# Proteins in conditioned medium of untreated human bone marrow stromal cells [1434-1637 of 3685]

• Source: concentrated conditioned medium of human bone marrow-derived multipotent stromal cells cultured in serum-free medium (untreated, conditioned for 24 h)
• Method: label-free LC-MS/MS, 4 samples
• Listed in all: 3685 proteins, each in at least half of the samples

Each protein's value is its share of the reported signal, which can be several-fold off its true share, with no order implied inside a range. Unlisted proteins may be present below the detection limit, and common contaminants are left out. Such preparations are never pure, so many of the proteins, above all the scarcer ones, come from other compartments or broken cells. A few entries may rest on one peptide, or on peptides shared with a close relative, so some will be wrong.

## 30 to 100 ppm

| Gene | Protein name |
| --- | --- |
| AAMP | Angio-associated migratory cell protein |
| ACOT1/ACOT2 | Acyl-coenzyme A thioesterase 1 |
| ACOX1 | Peroxisomal acyl-coenzyme A oxidase 1 |
| ADAM15 | Disintegrin and metalloproteinase domain-containing protein 15 |
| ADAM17 | Disintegrin and metalloproteinase domain-containing protein 17 |
| ADGRL2 | Adhesion G protein-coupled receptor L2 |
| AGL | Glycogen debranching enzyme |
| AKT1S1 | Proline-rich AKT1 substrate 1 |
| ALDH16A1 | Aldehyde dehydrogenase family 16 member A1 |
| ANKFY1 | Rabankyrin-5 |
| ANKH | Mineralization regulator ANKH |
| ANP32E | Acidic leucine-rich nuclear phosphoprotein 32 family member E |
| AP2A2 | AP-2 complex subunit alpha-2 |
| AP3D1 | AP-3 complex subunit delta-1 |
| ARL2BP | ADP-ribosylation factor-like protein 2-binding protein |
| ARPP19/ENSA | cAMP-regulated phosphoprotein 19 |
| ASS1 | Argininosuccinate synthase |
| ATP6V0D1 | V-type proton ATPase subunit d 1 |
| B4GALT4 | Beta-1,4-galactosyltransferase 4 |
| BCAP31 | B-cell receptor-associated protein 31 |
| BPNT2 | Golgi-resident adenosine 3',5'-bisphosphate 3'-phosphatase |
| BRK1 | Protein BRICK1 |
| BZW2 | eIF5-mimic protein 1 |
| C1QTNF3 | Complement C1q tumor necrosis factor-related protein 3 |
| CA2 | Carbonic anhydrase 2 |
| CANT1 | Soluble calcium-activated nucleotidase 1 |
| CAVIN3 | Caveolae-associated protein 3 |
| CCDC47 | PAT complex subunit CCDC47 |
| CCDC50 | Coiled-coil domain-containing protein 50 |
| CCL2 | C-C motif chemokine 2 |
| CD2AP | CD2-associated protein |
| CHMP1B | Charged multivesicular body protein 1b |
| CHMP3 | Charged multivesicular body protein 3 |
| CHST14 | Carbohydrate sulfotransferase 14 |
| CHST3 | Carbohydrate sulfotransferase 3 |
| CKAP5 | Cytoskeleton-associated protein 5 |
| CLTB | Clathrin light chain B |
| COPS5 | COP9 signalosome complex subunit 5 |
| CPNE1 | Copine-1 |
| CSK | Tyrosine-protein kinase CSK |
| CST1/CST2/CST4 | Cystatin-SN |
| CSTF2T/CSTF2 | Cleavage stimulation factor subunit 2 tau variant |
| CTSC | Dipeptidyl peptidase 1 |
| CUL1 | Cullin-1 |
| CUL2 | Cullin-2 |
| CUL4B | Cullin-4B |
| CXCL6/CXCL5 | C-X-C motif chemokine 6 |
| DAZAP1 | DAZ-associated protein 1 |
| DFFA | DNA fragmentation factor subunit alpha |
| DPP9 | Dipeptidyl peptidase 9 |
| DR1 | Protein Dr1 |
| DRAP1 | Dr1-associated corepressor |
| DTD1 | D-aminoacyl-tRNA deacylase 1 |
| DUT | Deoxyuridine 5'-triphosphate nucleotidohydrolase, mitochondrial |
| DYNLL1/DYNLL2 | Dynein light chain 1, cytoplasmic |
| EIF2S2 | Eukaryotic translation initiation factor 2 subunit 2 |
| EIF3H | Eukaryotic translation initiation factor 3 subunit H |
| EIF3J | Eukaryotic translation initiation factor 3 subunit J |
| EIF4E | Eukaryotic translation initiation factor 4E |
| ELOC | Elongin-C |
| EOGT | EGF domain-specific O-linked N-acetylglucosamine transferase |
| EPHA2 | Ephrin type-A receptor 2 |
| EPS15L1 | Epidermal growth factor receptor substrate 15-like 1 |
| FAM20B | Glycosaminoglycan xylosylkinase |
| FHL3 | Four and a half LIM domains protein 3 |
| GDF15 | Growth/differentiation factor 15 |
| GJA1 | Gap junction alpha-1 protein |
| GLG1 | Golgi apparatus protein 1 |
| GNAI3 | Guanine nucleotide-binding protein G(i) subunit alpha-3 |
| GOPC | Golgi-associated PDZ and coiled-coil motif-containing protein |
| GRPEL1 | GrpE protein homolog 1, mitochondrial |
| GSPT1 | Eukaryotic peptide chain release factor GTP-binding subunit ERF3A |
| GSTM4/GSTM2/GSTM1 | Glutathione S-transferase Mu 4 |
| GTF2A1 | Transcription initiation factor IIA subunit 1 |
| GUK1 | Guanylate kinase |
| HAGH | Hydroxyacylglutathione hydrolase, mitochondrial |
| HGFAC | Hepatocyte growth factor activator serine protease |
| HIBADH | 3-hydroxyisobutyrate dehydrogenase, mitochondrial |
| HMGN4/HMGN2 | High mobility group nucleosome-binding domain-containing protein 4 |
| HNRNPH3 | Heterogeneous nuclear ribonucleoprotein H3 |
| HNRNPL | Heterogeneous nuclear ribonucleoprotein L |
| HNRNPU | Heterogeneous nuclear ribonucleoprotein U |
| HS3ST6/HS3ST3B1/HS3ST3A1 | Heparan sulfate glucosamine 3-O-sulfotransferase 6 |
| HSD17B10 | 3-hydroxyacyl-CoA dehydrogenase type-2 |
| IARS2 | Isoleucine--tRNA ligase, mitochondrial |
| IDS | Iduronate 2-sulfatase |
| IDUA | Alpha-L-iduronidase |
| IGBP1 | Immunoglobulin-binding protein 1 |
| IL1RAP | Interleukin-1 receptor accessory protein |
| IPO9 | Importin-9 |
| KHDRBS2/KHDRBS3/KHDRBS1 | KH domain-containing, RNA-binding, signal transduction-associated protein 2 |
| KIAA0319L | Dyslexia-associated protein KIAA0319-like protein |
| KTN1 | Kinectin |
| LANCL1 | Glutathione S-transferase LANCL1 |
| LDLR | Low-density lipoprotein receptor |
| LIN7C | Protein lin-7 homolog C |
| LOXL3 | Lysyl oxidase homolog 3 |
| LRRC15 | Leucine-rich repeat-containing protein 15 |
| LRRFIP1 | Leucine-rich repeat flightless-interacting protein 1 |
| LSM8 | U6 snRNA-associated Sm-like protein LSm8 |
| LZIC | Protein LZIC |
| MAP3K20 | Mitogen-activated protein kinase kinase kinase 20 |
| MARS1 | Methionine--tRNA ligase, cytoplasmic |
| ME2 | NAD-dependent malic enzyme, mitochondrial |
| MIA3 | Transport and Golgi organization protein 1 homolog |
| MMP19 | Matrix metalloproteinase-19 |
| MRPL12 | Large ribosomal subunit protein bL12m |
| MRTO4 | mRNA turnover protein 4 homolog |
| MTREX | Exosome RNA helicase MTR4 |
| MYG1 | MYG1 exonuclease |
| NCSTN | Nicastrin |
| NDNF | Protein NDNF |
| NECTIN1 | Nectin-1 |
| NES | Nestin |
| NFU1 | NFU1 iron-sulfur cluster scaffold homolog, mitochondrial |
| NIT2 | Omega-amidase NIT2 |
| NLGN4Y/NLGN2/NLGN1/… | Neuroligin-4, Y-linked |
| NME3 | Nucleoside diphosphate kinase 3 |
| NRBP1 | Nuclear receptor-binding protein |
| NSF | Vesicle-fusing ATPase |
| NT5C | 5'(3')-deoxyribonucleotidase, cytosolic type |
| OGDH | 2-oxoglutarate dehydrogenase complex component E1 |
| OSMR | Oncostatin-M-specific receptor subunit beta |
| OXSR1 | Serine/threonine-protein kinase OSR1 |
| PABPC4 | Polyadenylate-binding protein 4 |
| PABPN1 | Polyadenylate-binding protein 2 |
| PAPSS2 | Bifunctional 3'-phosphoadenosine 5'-phosphosulfate synthase 2 |
| PCBD1 | Pterin-4-alpha-carbinolamine dehydratase |
| PCDHGC3 | Protocadherin gamma-C3 |
| PDE6D | Retinal rod rhodopsin-sensitive cGMP 3',5'-cyclic phosphodiesterase subunit delta |
| PDGFRB | Platelet-derived growth factor receptor beta |
| PDXK | Pyridoxal kinase |
| PENK | Proenkephalin-A |
| PFKL/PFKM | ATP-dependent 6-phosphofructokinase, liver type |
| PHPT1 | 14 kDa phosphohistidine phosphatase |
| PLAA | Phospholipase A-2-activating protein |
| PNPO | Pyridoxine-5'-phosphate oxidase |
| POFUT1 | GDP-fucose protein O-fucosyltransferase 1 |
| POGLUT2 | Protein O-glucosyltransferase 2 |
| POLDIP2 | Polymerase delta-interacting protein 2 |
| PPIL1 | Peptidyl-prolyl cis-trans isomerase-like 1 |
| PPM1A/PPM1B | Protein phosphatase 1A |
| PPM1G | Protein phosphatase 1G |
| PPME1 | Protein phosphatase methylesterase 1 |
| PPP1R14B | Protein phosphatase 1 regulatory subunit 14B |
| PPP3R1 | Calcineurin subunit B type 1 |
| PRG4 | Proteoglycan 4 |
| PRKAR2A | cAMP-dependent protein kinase type II-alpha regulatory subunit |
| PRMT5 | Protein arginine N-methyltransferase 5 |
| PRPF19 | Pre-mRNA-processing factor 19 |
| PRRC1 | Protein PRRC1 |
| PSMF1 | Proteasome inhibitor PI31 subunit |
| PYCARD | Apoptosis-associated speck-like protein containing a CARD |
| QPRT | Nicotinate-nucleotide pyrophosphorylase [carboxylating] |
| RAB10 | Ras-related protein Rab-10 |
| RAB14 | Ras-related protein Rab-14 |
| RAB3B/RAB3C/RAB8B/… | Ras-related protein Rab-3B |
| RABGGTB | Geranylgeranyl transferase type-2 subunit beta |
| RABIF | Guanine nucleotide exchange factor MSS4 |
| RALA | Ras-related protein Ral-A |
| RANGAP1 | Ran GTPase-activating protein 1 |
| RBM8A | RNA-binding protein 8A |
| RCC2 | Protein RCC2 |
| RECQL | ATP-dependent DNA helicase Q1 |
| RMDN1 | Regulator of microtubule dynamics protein 1 |
| RPL23 | Large ribosomal subunit protein uL14 |
| RPN2 | Dolichyl-diphosphooligosaccharide--protein glycosyltransferase subunit 2 |
| RTCB | RNA-splicing ligase RtcB homolog |
| RWDD1 | RWD domain-containing protein 1 |
| SEC14L2 | SEC14-like protein 2 |
| SERF2 | Small EDRK-rich factor 2 |
| SERPINA10 | Protein Z-dependent protease inhibitor |
| SF1 | Splicing factor 1 |
| SHMT2 | Serine hydroxymethyltransferase, mitochondrial |
| SIAE | Sialate O-acetylesterase |
| SLC20A1 | Sodium-dependent phosphate transporter 1 |
| SLC25A4/SLC25A6/SLC25A31/… | ADP/ATP translocase 1 |
| SLC3A2 | Amino acid transporter heavy chain SLC3A2 |
| SLK | STE20-like serine/threonine-protein kinase |
| SNRPA | U1 small nuclear ribonucleoprotein A |
| SNX2/SNX1 | Sorting nexin-2 |
| SORD | Sorbitol dehydrogenase |
| SPAG9 | C-Jun-amino-terminal kinase-interacting protein 4 |
| ST7 | Suppressor of tumorigenicity 7 protein |
| STAM | Signal transducing adapter molecule 1 |
| TATDN1 | Deoxyribonuclease TATDN1 |
| TNKS1BP1 | 182 kDa tankyrase-1-binding protein |
| TOLLIP | Toll-interacting protein |
| TOR1AIP1 | Torsin-1A-interacting protein 1 |
| TP53BP1 | TP53-binding protein 1 |
| TRAPPC2L | Trafficking protein particle complex subunit 2-like protein |
| TSNAX | Translin-associated protein X |
| TSPAN4 | Tetraspanin-4 |
| TUFM | Elongation factor Tu, mitochondrial |
| TWSG1 | Twisted gastrulation protein homolog 1 |
| TXN2 | Thioredoxin, mitochondrial |
| UBA3 | NEDD8-activating enzyme E1 catalytic subunit |
| UCHL5 | Ubiquitin carboxyl-terminal hydrolase isozyme L5 |
| USP15 | Ubiquitin carboxyl-terminal hydrolase 15 |
| USP9Y/USP9X | Ubiquitin carboxyl-terminal hydrolase 9Y |
| VPS26B | Vacuolar protein sorting-associated protein 26B |
| VWA1 | von Willebrand factor A domain-containing protein 1 |
| WWTR1 | WW domain-containing transcription regulator protein 1 |
| XYLT2 | Xylosyltransferase 2 |